# Pseudouridylate synthase 7 homolog (PUS7) in Homo sapiens (entries 1 to 234 of 703)

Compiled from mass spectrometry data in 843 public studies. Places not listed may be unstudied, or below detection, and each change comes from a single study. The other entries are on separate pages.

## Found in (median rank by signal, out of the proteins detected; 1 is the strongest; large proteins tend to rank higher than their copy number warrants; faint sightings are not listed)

soleus muscle [rank 180 of 5800 (1 study)]
MEL202 R625G-DEG cells [rank 310 of 7900 (1 study)]
melanoma tumor [rank 230 of 2700 (1 study)]
K029A cells [rank 520 of 6600 (1 study)]
prostate tumor orthograft (Homo sapiens with Mus musculus) [rank 370 of 3000 (1 study)]
1321N1 cells [rank 740 of 11000 (1 study)]
mammary xenograft tumor (Homo sapiens with Mus musculus) [rank 650 of 8100 (1 study)]
GSC456 glioblastoma stem cells [rank 640 of 7000 (1 study)]
OE33 cells [rank 520 of 4600 (2 studies, 460 to 580)]
cancer cell lines [rank 680 of 6900 (2 studies, 630 to 730)]
SNU-C5 cells (Homo sapiens with Escherichia coli) [rank 780 of 9100 (1 study)]
osteosarcoma cells [rank 690 of 7100 (1 study)]
NALM-6 cells [rank 800 of 8100 (1 study)]
SNU-C5 cells [rank 800 of 8000 (1 study)]
HCCLM3 cells [rank 740 of 5800 (1 study)]
SK-N-BE(2) cells (Homo sapiens with Human alphaherpesvirus 3) [rank 730 of 5600 (1 study)]
iPSC-derived neural stem cells (Homo sapiens with Zika virus) [rank 390 of 1500 (1 study)]
SK-N-BE(2) cells [rank 830 of 6600 (2 studies, 710 to 960)]
embryonic stem cells [rank 900 of 7200 (5 studies, 810 to 2300)]
LM2 cells [rank 960 of 7400 (1 study)]
ACHN cells [rank 670 of 3400 (1 study)]
RC-K8 cells [rank 1000 of 7800 (1 study)]
NCI-H1568 cells [rank 980 of 7200 (1 study)]
GP2d cells [rank 910 of 6200 (1 study)]
stem cell-derived cerebral organoids [rank 870 of 5600 (1 study)]
MUTZ-3 cells [rank 760 of 4200 (1 study)]
TEX cells [rank 980 of 6800 (1 study)]
cultured breast cell line [rank 1000 of 6900 (1 study)]
JJN-3 cells [rank 1100 of 8400 (1 study)]
MD55A3 cells [rank 1100 of 7700 (1 study)]
OCI-Ly1 cells [rank 1100 of 7900 (1 study)]
OE19 cells [rank 710 of 3200 (1 study)]
NB1 cells [rank 1100 of 8300 (2 studies, 660 to 1600)]
ABC-1 cells [rank 720 of 3300 (1 study)]
BT-549 cells [rank 1100 of 7000 (3 studies, 920 to 2800)]
SW480 and SW620 cells [rank 780 of 3700 (1 study)]
KM12L4a cells [rank 970 of 5600 (1 study)]
BT-474 cells [rank 1000 of 5800 (4 studies, 440 to 1900)]
Huh7 cells (Homo sapiens with MERS coronavirus) [rank 1100 of 6900 (1 study)]
HaCaT cells (Homo sapiens with Human alphaherpesvirus 1) [rank 1000 of 5800 (1 study)]
RS4;11 cells [rank 1000 of 5800 (1 study)]
THP-1 macrophages (Homo sapiens with Vaccinia virus) [rank 1200 of 7200 (1 study)]
LS180 cells [rank 1400 of 11000 (1 study)]
SW480 cells [rank 1100 of 6700 (8 studies, middle half 1000 to 1500)]
RD cells (Homo sapiens with Enterovirus A71) [rank 710 of 2600 (1 study)]
fibroblasts (Homo sapiens with Human betaherpesvirus 5) [rank 1200 of 6900 (1 study)]
WM239A cells [rank 1200 of 7200 (1 study)]
HEK293T cells (Homo sapiens with Severe acute respiratory syndrome coronavirus 2) [rank 1000 of 5200 (1 study)]
cultured cancer cells [rank 1300 of 8300 (1 study)]
NCM460 cells [rank 530 of 1300 (1 study)]
LUHMES cells [rank 1000 of 4700 (2 studies, 860 to 1200)]
induced pluripotent stem cells [rank 1200 of 7200 (19 studies, middle half 970 to 1500)]
KG-1 cells [rank 1100 of 6000 (1 study)]
NCI-H929 cells [rank 1400 of 8500 (1 study)]
A549 cells (Homo sapiens with Human adenovirus C serotype 5) [rank 1100 of 5600 (1 study)]
giant cell tumor of bone cells [rank 1300 of 7000 (1 study)]
RPMI-8226 cells [rank 1200 of 6200 (2 studies, 790 to 1600)]
SK-BR-3 cells [rank 1100 of 5600 (3 studies, 600 to 1200)]
imBMEP-A cells [rank 890 of 3500 (1 study)]
TIG-3 cells [rank 1200 of 6700 (1 study)]
Huh1 cells [rank 1200 of 5900 (2 studies, 760 to 1600)]
SU.86.86 cells [rank 1400 of 7900 (1 study)]
urothelial cells [rank 1300 of 7500 (1 study)]
colorectal cancer organoids [rank 1200 of 6200 (3 studies, 550 to 3000)]
A549 cells (Homo sapiens with Simian adenovirus Y25 with Severe acute respiratory syndrome coronavirus 2) [rank 1300 of 6400 (1 study)]
urothelial cells (Homo sapiens with BK polyomavirus) [rank 1400 of 7500 (1 study)]
mesangial cells [rank 1300 of 6800 (1 study)]
MOLT-4 cells [rank 1200 of 5600 (2 studies, 1100 to 1300)]
JeKo-1 cells [rank 1200 of 5500 (1 study)]
NT2-D1 cells [rank 1100 of 4800 (1 study)]
SCC13 cells [rank 1100 of 4400 (1 study)]
SW1463 cells [rank 1500 of 8600 (1 study)]
PSN1 cells [rank 1500 of 8900 (1 study)]
HEK293 Flp-In cells [rank 1500 of 8400 (1 study)]
KYSE-270 cells [rank 1500 of 8300 (1 study)]
HL-60 cells [rank 1100 of 4600 (6 studies, 410 to 1700)]
bone marrow mesenchymal stromal cells [rank 1300 of 5800 (1 study)]
H441 cells [rank 1400 of 7600 (3 studies, 1100 to 1900)]
VCaP cells [rank 1300 of 6300 (2 studies, 1000 to 1600)]
NB4 cells [rank 1300 of 6000 (1 study)]
KMS-34 cells [rank 1200 of 4700 (1 study)]
BE(2)-C cells [rank 1300 of 5400 (2 studies, 890 to 1600)]
renal proximal tubular epithelial cells (Homo sapiens with BK polyomavirus) [rank 1500 of 7500 (1 study)]
ovarian clear cell carcinoma cells [rank 1300 of 6100 (1 study)]
urothelial tumor cells [rank 1100 of 3700 (1 study)]
CHP-212 cells [rank 770 of 1900 (1 study)]
renal proximal tubular epithelial cells [rank 1500 of 7500 (1 study)]
cervical squamous cell carcinoma cells [rank 1400 of 6300 (1 study)]
SK-MEL-28 cells [rank 1800 of 11000 (1 study)]
A375 cells [rank 1400 of 5900 (12 studies, middle half 1200 to 1900)]
neuroblastoma cells [rank 1100 of 3800 (1 study)]
HLE-B3 cells [rank 1200 of 4600 (1 study)]
LP-1 cells [rank 1600 of 8100 (1 study)]
Huh7 cells (Homo sapiens with SARS coronavirus) [rank 1400 of 6500 (1 study)]
Flp-In T-REx 293 cells [rank 1600 of 8300 (1 study)]
U1 cells (Homo sapiens with Human immunodeficiency virus 1) [rank 1400 of 6400 (1 study)]
iPS cells [rank 1100 of 3800 (4 studies, 950 to 1400)]
ME-1 cells [rank 1400 of 5800 (1 study)]
H1299 cells [rank 1600 of 7500 (2 studies)]
naive pluripotent stem cells [rank 1200 of 4300 (1 study)]
451Lu cells [rank 1200 of 4000 (1 study)]
SUIT-2.028 cells [rank 770 of 1700 (1 study)]
OCI-AML3 cells [rank 1200 of 4300 (3 studies, 650 to 1600)]
SUM159PT cells [rank 1400 of 5600 (5 studies, 590 to 2500)]
HD-MB03 cells [rank 1200 of 4300 (2 studies, 1200 to 1300)]
OV81.2 cells [rank 1600 of 7200 (1 study)]
HT-29 cells [rank 1600 of 7100 (6 studies, 990 to 2700)]
SK-N-BE(2)-C cells [rank 1300 of 4700 (1 study)]
92-1 cells [rank 1000 of 2900 (1 study)]
fibroblastic foci [rank 990 of 2700 (1 study)]
A549-hACE2 cells (Homo sapiens with Severe acute respiratory syndrome coronavirus 2) [rank 1600 of 6700 (1 study)]
HCT116 cells [rank 1400 of 5300 (33 studies, middle half 1300 to 1800)]
iPSC-derived cardiomyocyte differentiation culture [rank 1300 of 4400 (1 study)]
MDA-MB-231-LM2 cells [rank 1400 of 5600 (1 study)]
A2780 cells [rank 1500 of 6100 (4 studies, 1200 to 1800)]
A549 cells (Homo sapiens with Influenza A virus) [rank 1600 of 7100 (4 studies, 1100 to 2700)]
MCF10A cells [rank 1600 of 7200 (5 studies, 950 to 3100)]
H9 embryonic stem cells [rank 1300 of 4600 (1 study)]
T-REx-293 cells [rank 1600 of 7100 (2 studies, 1100 to 2100)]
22Rv1 cells [rank 1400 of 5100 (8 studies, middle half 1200 to 1800)]
SW620 cells [rank 1600 of 6700 (4 studies, 1400 to 2600)]
UT-7 cells [rank 1500 of 5900 (1 study)]
SaOS-2 cells [rank 1400 of 5400 (2 studies, 1300 to 1600)]
bone marrow mesenchymal stem cells [rank 1600 of 7100 (1 study)]
A549-ACE2 cells [rank 1500 of 5700 (3 studies, 1300 to 1500)]
H4 neuroglioma cells [rank 1200 of 3500 (1 study)]
A549 cells [rank 1600 of 6500 (24 studies, middle half 1400 to 1900)]
K562 cells [rank 1500 of 5900 (23 studies, middle half 1200 to 1800)]
AsPC-1 cells [rank 1400 of 5300 (2 studies, 1200 to 1700)]
OPM-2 cells [rank 1800 of 8100 (1 study)]
A549-hACE2 cells [rank 1600 of 6700 (1 study)]
A549-ACE2 cells (Homo sapiens with Severe acute respiratory syndrome coronavirus 2) [rank 1500 of 5700 (3 studies, 1200 to 1500)]
Flp-In 293 cells [rank 1800 of 7700 (1 study)]
SUIT-2 cells [rank 1000 of 2500 (1 study)]
A549-ACE2 cells (Homo sapiens with Severe acute respiratory syndrome-related coronavirus) [rank 1500 of 5700 (1 study)]
T-ALL cells [rank 1800 of 7500 (1 study)]
RKO cells [rank 1500 of 5200 (9 studies, middle half 1400 to 1800)]
KURAMOCHI cells [rank 1400 of 5100 (1 study)]
KBM-7 cells [rank 1800 of 7500 (1 study)]
DAOY cells [rank 1600 of 5900 (2 studies, 1400 to 1700)]
HUVEC-CS cells [rank 1600 of 5900 (1 study)]
tumor pericytes [rank 1500 of 5600 (1 study)]
iPSC-derived endothelial cells [rank 1700 of 6700 (1 study)]
dermal microvascular endothelial cells [rank 1700 of 6700 (2 studies, 1000 to 2400)]
granulosa cells [rank 1600 of 5700 (1 study)]
COR-L24 cells [rank 1900 of 8500 (1 study)]
ARPE-19 cells [rank 1900 of 8300 (1 study)]
HaCaT cells [rank 1600 of 5800 (5 studies, 1000 to 2500)]
A375R cells [rank 1600 of 5600 (1 study)]
embryoid bodies [rank 1800 of 7200 (1 study)]
MIA PaCa-2 cells [rank 1600 of 5600 (10 studies, middle half 960 to 1800)]
HFFF-TERT fibroblasts (Homo sapiens with Vaccinia virus) [rank 1800 of 6900 (2 studies, 1700 to 1800)]
heart left ventricle [rank 1600 of 5500 (1 study)]
OCI-AML5 cells [rank 1600 of 5900 (1 study)]
IGROV1 cells [rank 1500 of 5200 (1 study)]
ACH-3P cells [rank 1100 of 2600 (1 study)]
HEK293T cells [rank 1600 of 5400 (43 studies, middle half 1300 to 2100)]
A549 cells (Homo sapiens with Influenza B virus) [rank 1600 of 5300 (1 study)]
OVSAHO cells [rank 1500 of 5000 (1 study)]
SH-SY5Y cells [rank 1800 of 7300 (14 studies, middle half 1500 to 1900)]
lymphoma cell lines [rank 2000 of 9100 (1 study)]
low-grade serous ovarian cancer cells [rank 1300 of 3400 (1 study)]
MCF7 and T47D cells [rank 1900 of 7400 (1 study)]
LM3 cells [rank 1600 of 5300 (1 study)]
DLD-1 cells [rank 1400 of 4200 (8 studies, middle half 1300 to 1800)]
EBC-1 cells [rank 1500 of 5000 (2 studies, 1100 to 2000)]
Ewing sarcoma xenograft tumors (Homo sapiens with Mus musculus) [rank 1600 of 5600 (1 study)]
PNT1A cells [rank 1600 of 5300 (1 study)]
H460 cells [rank 1500 of 4800 (2 studies, 1200 to 1800)]
ChiPS4 cells [rank 1400 of 3900 (1 study)]
HAP1 cells [rank 1800 of 7000 (12 studies, middle half 1700 to 2200)]
Hs 766T cells [rank 1100 of 2700 (1 study)]
MCF-7 cells [rank 1600 of 5000 (27 studies, middle half 1200 to 2000)]
trophectoderm-like cells [rank 2100 of 8600 (1 study)]
HFFF-TERT fibroblasts [rank 1800 of 6900 (2 studies, 1700 to 1900)]
Huh7 cells (Homo sapiens with Severe acute respiratory syndrome coronavirus 2) [rank 1700 of 5900 (2 studies, 1300 to 2100)]
Ramos cells [rank 1700 of 5500 (4 studies, 1200 to 2200)]
HPAF-II cells [rank 1400 of 3800 (2 studies, 1200 to 1500)]
HEK293 cells [rank 1700 of 6000 (46 studies, middle half 1300 to 2300)]
fibroblasts (Homo sapiens with Murine respirovirus) [rank 1900 of 7300 (1 study)]
BeWo b30 cells [rank 1400 of 4000 (1 study)]
1BR3-hTERT cells [rank 1900 of 7400 (1 study)]
SCaBER cells [rank 1700 of 5400 (1 study)]
Kasumi-1 cells [rank 1500 of 4500 (3 studies, 1400 to 2000)]
Huh7 cells [rank 2000 of 7500 (8 studies, middle half 1600 to 2100)]
urothelial tumoroids [rank 1400 of 3800 (1 study)]
bladder cancer cell lines [rank 1600 of 4900 (1 study)]
SKOV3-IP1 cells [rank 1800 of 6300 (1 study)]
SNU-423 cells [rank 1900 of 6600 (1 study)]
IMR-32 cells [rank 1300 of 3200 (1 study)]
MNT-1 cells [rank 1700 of 5800 (2 studies, 1500 to 2000)]
U2OS cells [rank 1800 of 5900 (16 studies, middle half 1300 to 2200)]
RD cells [rank 2000 of 7700 (2 studies, 1900 to 2200)]
NCH82 cells [rank 1200 of 2600 (1 study)]
PLB-985 cells [rank 1800 of 5900 (1 study)]
Hep3B2.1-7 cells [rank 1900 of 6600 (1 study)]
neural progenitor cells [rank 2000 of 7300 (3 studies, 1700 to 2900)]
SKM-1 cells [rank 1800 of 6000 (1 study)]
SK-N-SH cells (Homo sapiens with Severe acute respiratory syndrome coronavirus 2) [rank 1600 of 4600 (1 study)]
KM12SM cells [rank 1900 of 6700 (1 study)]
breast cell lines [rank 1100 of 2300 (1 study)]
KM12C cells [rank 1900 of 6800 (1 study)]
umbilical vein endothelial cells [rank 1800 of 5900 (3 studies, 580 to 2700)]
DU145 cells [rank 1900 of 6200 (2 studies, 1800 to 1900)]
A431/CCKBR cells [rank 1400 of 3500 (1 study)]
gastric cancer cell lines [rank 2100 of 7500 (1 study)]
T47D cells [rank 1700 of 5200 (4 studies, 1100 to 3200)]
293T cells (Homo sapiens with Severe acute respiratory syndrome coronavirus 2) [rank 2100 of 7600 (1 study)]
EOL-1 cells [rank 1800 of 5900 (1 study)]
Merkel cell carcinoma xenograft tumor (Homo sapiens with Mus musculus) [rank 2500 of 11000 (1 study)]
KCNR cells [rank 2200 of 8700 (1 study)]
Jurkat cells [rank 2000 of 6500 (15 studies, middle half 1800 to 2400)]
epithelial cells [rank 1300 of 2900 (1 study)]
ES-2 cells [rank 1700 of 4800 (1 study)]
SIG-M5 cells [rank 1900 of 5800 (1 study)]
OECM-1 cells [rank 2000 of 6700 (1 study)]
osteoblasts [rank 2100 of 7100 (1 study)]
CD34+ hematopoietic stem/progenitor cells [rank 2100 of 7000 (1 study)]
iPSC-derived cardiomyocytes [rank 2300 of 8600 (2 studies, 1700 to 2900)]
iPSC-derived cardiac cells [rank 2100 of 6800 (1 study)]
PL45 cells [rank 1200 of 2500 (1 study)]
MO3.13 cells [rank 1400 of 3200 (1 study)]
neural stem cells [rank 2300 of 8400 (2 studies, 1900 to 2700)]
ventricular zone [rank 1300 of 2600 (1 study)]
AC16 cells (Homo sapiens with Severe acute respiratory syndrome coronavirus 2) [rank 1700 of 4400 (1 study)]
hESC-derived organoids [rank 2200 of 7200 (1 study)]
HepG2 cells [rank 2000 of 6200 (19 studies, middle half 1700 to 2400)]
MDA-MB-468 cells [rank 2000 of 6200 (4 studies, 1600 to 2400)]
293T cells [rank 1900 of 5400 (2 studies, 1600 to 2100)]
trophoblast stem cells [rank 1800 of 5200 (2 studies, 1600 to 2100)]
UM-UC-3 cells [rank 1600 of 4100 (2 studies, 1500 to 1700)]
MV4-11 cells [rank 2000 of 6300 (6 studies, 1600 to 2500)]
U937 cells [rank 1900 of 5400 (6 studies, 990 to 2000)]
A-498 cells [rank 1900 of 5300 (2 studies, 1700 to 2000)]